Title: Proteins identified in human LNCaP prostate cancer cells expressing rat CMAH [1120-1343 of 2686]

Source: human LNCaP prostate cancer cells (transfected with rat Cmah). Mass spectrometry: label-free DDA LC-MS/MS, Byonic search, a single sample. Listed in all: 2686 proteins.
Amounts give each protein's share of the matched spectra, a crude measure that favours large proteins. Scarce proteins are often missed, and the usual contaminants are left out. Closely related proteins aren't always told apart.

Rank,Gene name,Protein name,Abundance (ppm)
1120,KDM1A,Lysine-specific histone demethylase 1A,260
1121,PSMD14,26S proteasome non-ATPase regulatory subunit 14,260
1122,AP1G1,AP-1 complex subunit gamma-1,260
1123,DPM1,Dolichol-phosphate mannosyltransferase subunit 1,260
1124,DEK,Protein DEK,260
1125,GPS1,COP9 signalosome complex subunit 1,260
1126,CYFIP1,Cytoplasmic FMR1-interacting protein 1,260
1127,PRUNE2,Protein prune homolog 2,260
1128,HCCS,Holocytochrome c-type synthase,260
1129,NACA,"Nascent polypeptide-associated complex subunit alpha, muscle-specific form",260
1130,PNN,Pinin,260
1131,USP7,Ubiquitin carboxyl-terminal hydrolase 7,260
1132,BROX,BRO1 domain-containing protein BROX,260
1133,IPO4,Importin-4,260
1134,ELMOD2,ELMO domain-containing protein 2,260
1135,ITPR3,"Inositol 1,4,5-trisphosphate-gated calcium channel ITPR3",260
1136,SRRT,Serrate RNA effector molecule homolog,260
1137,GTPBP10,GTP-binding protein 10,260
1138,NT5DC3,5'-nucleotidase domain-containing protein 3,260
1139,L2HGDH,"L-2-hydroxyglutarate dehydrogenase, mitochondrial",260
1140,SEPTIN9,Septin-9,260
1141,EIF3F,Eukaryotic translation initiation factor 3 subunit F,260
1142,SEC61A1,Protein transport protein Sec61 subunit alpha isoform 1,260
1143,SLC25A22,Mitochondrial glutamate carrier 1,260
1144,TP53BP1,TP53-binding protein 1,260
1145,LPP,Lipoma-preferred partner,260
1146,HLA-C,"HLA class I histocompatibility antigen, C alpha chain",260
1147,PCMT1,Protein-L-isoaspartate(D-aspartate) O-methyltransferase,260
1148,YLPM1,YLP motif-containing protein 1,260
1149,GPT2,Alanine aminotransferase 2,260
1150,PDE12,"2',5'-phosphodiesterase 12",260
1151,EIF3G,Eukaryotic translation initiation factor 3 subunit G,260
1152,GLYATL1,Glycine N-acyltransferase-like protein 1,260
1153,NUP50,Nuclear pore complex protein Nup50,260
1154,CTTN,Src substrate cortactin,260
1155,ATP6AP2,Renin receptor,260
1156,MFN2,Mitofusin-2,260
1157,STIM1,Stromal interaction molecule 1,260
1158,SQSTM1,Sequestosome-1,260
1159,DCTN2,Dynactin subunit 2,260
1160,FXR2,RNA-binding protein FXR2,260
1161,BCL2L13,Bcl-2-like protein 13,260
1162,NIBAN2,Protein Niban 2,260
1163,PSMD7,26S proteasome non-ATPase regulatory subunit 7,260
1164,DNAJC3,DnaJ homolog subfamily C member 3,260
1165,ATP6V0D1,V-type proton ATPase subunit d 1,260
1166,API5,Apoptosis inhibitor 5,260
1167,EIF2S2,Eukaryotic translation initiation factor 2 subunit 2,260
1168,MRPL16,Large ribosomal subunit protein uL16m,260
1169,NARS2,Asparaginyl-tRNA synthetase,260
1170,MRPS31,Small ribosomal subunit protein mS31,260
1171,ACP2,Lysosomal acid phosphatase,260
1172,CRAT,Carnitine O-acetyltransferase,230
1173,ATP5MF,"ATP synthase F(0) complex subunit f, mitochondrial",230
1174,RPS24,Small ribosomal subunit protein eS24,230
1175,TIMM17B,Mitochondrial import inner membrane translocase subunit Tim17-B,230
1176,MRPL58,Large ribosomal subunit protein mL62,230
1177,RBM17,Splicing factor 45,230
1178,TPT1,Translationally-controlled tumor protein,230
1179,HINT1,Adenosine 5'-monophosphoramidase HINT1,230
1180,PDIA5,Protein disulfide-isomerase A5,230
1181,RPS14,Small ribosomal subunit protein uS11,230
1182,NDUFA11,NADH dehydrogenase [ubiquinone] 1 alpha subcomplex subunit 11,230
1183,RAB21,Ras-related protein Rab-21,230
1184,CHID1,Chitinase domain-containing protein 1,230
1185,RPL23A,Large ribosomal subunit protein uL23,230
1186,MGST1,Microsomal glutathione S-transferase 1,230
1187,RBM8A,RNA-binding protein 8A,230
1188,EIF4E,Eukaryotic translation initiation factor 4E,230
1189,HINT2,Adenosine 5'-monophosphoramidase HINT2,230
1190,JPT1,Jupiter microtubule associated homolog 1,230
1191,SMU1,WD40 repeat-containing protein SMU1,230
1192,TPM3,Tropomyosin alpha-3 chain,230
1193,CMPK1,UMP-CMP kinase,230
1194,CISD2,CDGSH iron-sulfur domain-containing protein 2,230
1195,GDI1,Rab GDP dissociation inhibitor alpha,230
1196,NDUFB4,NADH dehydrogenase [ubiquinone] 1 beta subcomplex subunit 4,230
1197,NDUFS7,"NADH dehydrogenase [ubiquinone] iron-sulfur protein 7, mitochondrial",230
1198,PLBD2,Putative phospholipase B-like 2,230
1199,PCYOX1L,Prenylcysteine oxidase 1-like,230
1200,FASTKD2,"FAST kinase domain-containing protein 2, mitochondrial",230
1201,RRM1,Ribonucleoside-diphosphate reductase large subunit,230
1202,COX6C,Cytochrome c oxidase subunit 6C,230
1203,RPL24,Large ribosomal subunit protein eL24,230
1204,MAIP1,"m-AAA protease-interacting protein 1, mitochondrial",230
1205,MCU,"Calcium uniporter protein, mitochondrial",230
1206,FUS,RNA-binding protein FUS,230
1207,MRPS5,Small ribosomal subunit protein uS5m,230
1208,ACAD10,Acyl-CoA dehydrogenase family member 10,230
1209,ARF4,ADP-ribosylation factor 4,230
1210,LPCAT1,Lysophosphatidylcholine acyltransferase 1,230
1211,COX5A,"Cytochrome c oxidase subunit 5A, mitochondrial",230
1212,PSMB3,Proteasome subunit beta type-3,230
1213,GAR1,H/ACA ribonucleoprotein complex subunit 1,230
1214,MDH1,"Malate dehydrogenase, cytoplasmic",230
1215,CERS2,Ceramide synthase 2,230
1216,FAM136A,Protein FAM136A,230
1217,SRSF7,Serine/arginine-rich splicing factor 7,230
1218,RPL14,Large ribosomal subunit protein eL14,230
1219,SIL1,Nucleotide exchange factor SIL1,230
1220,RPL7L1,Ribosomal protein uL30-like,230
1221,RALA,Ras-related protein Ral-A,230
1222,INTS3,Integrator complex subunit 3,230
1223,ESD,S-formylglutathione hydrolase,230
1224,TECR,Very-long-chain enoyl-CoA reductase,230
1225,RPL30,Large ribosomal subunit protein eL30,230
1226,EIF3M,Eukaryotic translation initiation factor 3 subunit M,230
1227,MPC2,Mitochondrial pyruvate carrier 2,230
1228,SSR4,Translocon-associated protein subunit delta,230
1229,CYB5B,Cytochrome b5 type B,230
1230,MGST3,"Glutathione S-transferase 3, mitochondrial",230
1231,MRPL41,Large ribosomal subunit protein mL41,230
1232,CORO1B,Coronin-1B,230
1233,MLYCD,"Malonyl-CoA decarboxylase, mitochondrial",230
1234,COX5B,"Cytochrome c oxidase subunit 5B, mitochondrial",230
1235,GOSR1,Golgi SNAP receptor complex member 1,230
1236,SNX1,Sorting nexin-1,230
1237,TDRKH,Tudor and KH domain-containing protein,230
1238,SNRNP70,U1 small nuclear ribonucleoprotein 70 kDa,230
1239,TMED4,Transmembrane emp24 domain-containing protein 4,230
1240,POLDIP3,Polymerase delta-interacting protein 3,230
1241,CHORDC1,Cysteine and histidine-rich domain-containing protein 1,230
1242,FLAD1,FAD synthase,230
1243,NOC4L,Nucleolar complex protein 4 homolog,230
1244,GGH,Gamma-glutamyl hydrolase,230
1245,ADAM15,Disintegrin and metalloproteinase domain-containing protein 15,230
1246,CBR4,3-oxoacyl-[acyl-carrier-protein] reductase,230
1247,SYMPK,Symplekin,230
1248,STX18,Syntaxin-18,230
1249,SRPRA,Signal recognition particle receptor subunit alpha,230
1250,CSTF2,Cleavage stimulation factor subunit 2,230
1251,MRPL50,Large ribosomal subunit protein mL50,230
1252,MTREX,Exosome RNA helicase MTR4,230
1253,NIP7,60S ribosome subunit biogenesis protein NIP7 homolog,230
1254,UBE2K,Ubiquitin-conjugating enzyme E2 K,230
1255,PNPLA2,Patatin-like phospholipase domain-containing protein 2,230
1256,PRPF4,U4/U6 small nuclear ribonucleoprotein Prp4,230
1257,ACAD8,"Isobutyryl-CoA dehydrogenase, mitochondrial",230
1258,SUMF2,Inactive C-alpha-formylglycine-generating enzyme 2,230
1259,ARFGAP3,ADP-ribosylation factor GTPase-activating protein 3,230
1260,HEBP2,Heme-binding protein 2,230
1261,CHDH,"Choline dehydrogenase, mitochondrial",230
1262,SLC25A12,"Electrogenic aspartate/glutamate antiporter SLC25A12, mitochondrial",230
1263,MPI,Mannose-6-phosphate isomerase,230
1264,SCRIB,Protein scribble homolog,230
1265,NFIX,Nuclear factor 1 X-type,230
1266,DPP3,Dipeptidyl peptidase 3,230
1267,NUP35,Nucleoporin NUP35,230
1268,VAT1,Synaptic vesicle membrane protein VAT-1 homolog,230
1269,EMC3,ER membrane protein complex subunit 3,230
1270,NUCB1,Nucleobindin-1,230
1271,TEX10,Testis-expressed protein 10,230
1272,PAFAH1B3,Platelet-activating factor acetylhydrolase IB subunit alpha1,230
1273,RTRAF,"RNA transcription, translation and transport factor protein",230
1274,PSMA5,Proteasome subunit alpha type-5,230
1275,POM121,Nuclear envelope pore membrane protein POM 121,230
1276,ABCF1,ATP-binding cassette sub-family F member 1,230
1277,AADAT,"Kynurenine/alpha-aminoadipate aminotransferase, mitochondrial",230
1278,ATPAF2,ATP synthase mitochondrial F1 complex assembly factor 2,230
1279,STX12,Syntaxin-12,230
1280,BCKDK,Branched-chain alpha-ketoacid dehydrogenase kinase,230
1281,PREB,Guanine nucleotide-exchange factor SEC12,230
1282,ERMP1,Endoplasmic reticulum metallopeptidase 1,230
1283,NAP1L4,Nucleosome assembly protein 1-like 4,230
1284,ZC3HC1,Zinc finger C3HC-type protein 1,230
1285,AARS2,"Alanine--tRNA ligase, mitochondrial",230
1286,GFPT1,Glutamine--fructose-6-phosphate aminotransferase [isomerizing] 1,230
1287,CAD,Multifunctional protein CAD,230
1288,AKAP1,"A-kinase anchor protein 1, mitochondrial",230
1289,TCF25,Ribosome quality control complex subunit TCF25,230
1290,CSNK2A1,Casein kinase II subunit alpha,230
1291,RPL32,Large ribosomal subunit protein eL32,230
1292,GLB1,Beta-galactosidase,230
1293,SLC27A4,Long-chain fatty acid transport protein 4,230
1294,ENAH,Protein enabled homolog,230
1295,DCTN1,Dynactin subunit 1,230
1296,COPS2,COP9 signalosome complex subunit 2,230
1297,ETF1,Eukaryotic peptide chain release factor subunit 1,230
1298,TBCA,Tubulin-specific chaperone A,230
1299,NUP188,Nucleoporin NUP188,230
1300,HAGH,"Hydroxyacylglutathione hydrolase, mitochondrial",230
1301,HSPA4L,Heat shock 70 kDa protein 4L,230
1302,NOP16,Nucleolar protein 16,230
1303,SEPTIN11,Septin-11,230
1304,DTNB,Dystrobrevin beta,230
1305,FADS2,Acyl-CoA 6-desaturase,230
1306,PRKACB,cAMP-dependent protein kinase catalytic subunit beta,230
1307,COIL,Coilin,230
1308,CDV3,Protein CDV3 homolog,230
1309,OTUB1,Ubiquitin thioesterase OTUB1,230
1310,PLOD1,"Procollagen-lysine,2-oxoglutarate 5-dioxygenase 1",230
1311,GSTM3,Glutathione S-transferase Mu 3,230
1312,LPCAT3,Lysophospholipid acyltransferase 5,230
1313,EDC4,Enhancer of mRNA-decapping protein 4,230
1314,PRPF31,U4/U6 small nuclear ribonucleoprotein Prp31,230
1315,YWHAB,14-3-3 protein beta/alpha,230
1316,DDX46,Probable ATP-dependent RNA helicase DDX46,230
1317,MAP2K2,Dual specificity mitogen-activated protein kinase kinase 2,230
1318,ARMCX3,Armadillo repeat-containing X-linked protein 3,230
1319,GALNT3,Polypeptide N-acetylgalactosaminyltransferase 3,230
1320,FXR1,RNA-binding protein FXR1,230
1321,TOM1L2,TOM1-like protein 2,230
1322,WARS2,"Tryptophan--tRNA ligase, mitochondrial",230
1323,FKBP8,Peptidyl-prolyl cis-trans isomerase FKBP8,230
1324,AHSA1,Activator of 90 kDa heat shock protein ATPase homolog 1,230
1325,MTERF3,"Transcription termination factor 3, mitochondrial",230
1326,LSG1,Large subunit GTPase 1 homolog,230
1327,BZW1,eIF5-mimic protein 2,230
1328,STEAP1,STEAP1 protein,230
1329,U2SURP,U2 snRNP-associated SURP motif-containing protein,230
1330,SCO1,"Protein SCO1 homolog, mitochondrial",230
1331,PUM3,Pumilio homolog 3,230
1332,ZC3H18,Zinc finger CCCH domain-containing protein 18,230
1333,PLPP1,Phospholipid phosphatase 1,200
1334,ARL1,ADP-ribosylation factor-like protein 1,200
1335,RPS15,Small ribosomal subunit protein uS19,200
1336,H1-10,Histone H1.10,200
1337,PSME2,Proteasome activator complex subunit 2,200
1338,HSD11B2,11-beta-hydroxysteroid dehydrogenase type 2,200
1339,WDR46,WD repeat-containing protein 46,200
1340,PSMD8,26S proteasome non-ATPase regulatory subunit 8,200
1341,MCM3,DNA replication licensing factor MCM3,200
1342,FIS1,Mitochondrial fission 1 protein,200
1343,ERH,Enhancer of rudimentary homolog,200